**SPO71 – Prospore membrane adapter protein SPO71, Saccharomyces cerevisiae [Q03868]**

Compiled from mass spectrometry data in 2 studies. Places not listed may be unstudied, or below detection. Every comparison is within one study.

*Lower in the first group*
37 °C vs 23 °C in wild type, in mitochondria isolated from Saccharomyces cerevisiae YPH499 cells: 3.1-fold (n=4)

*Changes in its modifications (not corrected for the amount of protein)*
S169 phosphorylation (Q03868): nitrogen starvation vs exponential growth, wild type, in Saccharomyces cerevisiae wild-type cells grown in synthetic dextrose complete medium: 1.7-fold lower (n=6)
S250 phosphorylation (Q03868): nitrogen starvation vs exponential growth, wild type, in Saccharomyces cerevisiae wild-type cells grown in synthetic dextrose complete medium: 1.9-fold lower (n=6)